**NADH-quinone oxidoreductase (nuoG) in Bordetella pertussis [Q7VZP9]**

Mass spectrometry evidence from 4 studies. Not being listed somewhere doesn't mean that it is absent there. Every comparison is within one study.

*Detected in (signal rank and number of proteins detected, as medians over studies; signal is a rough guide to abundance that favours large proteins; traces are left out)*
  cultured cells  rank 170 of 1500 (4 studies, 75 to 330)

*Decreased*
  iron-depleted vs iron-replete medium, wild type — Bordetella pertussis Tohama I cultured in Steiner-Scholte medium — 1.6-fold (n=4)
  iron-depleted vs iron-replete medium, hfq mutant — Bordetella pertussis Tohama I cultured in Steiner-Scholte medium — 1.5-fold (n=4)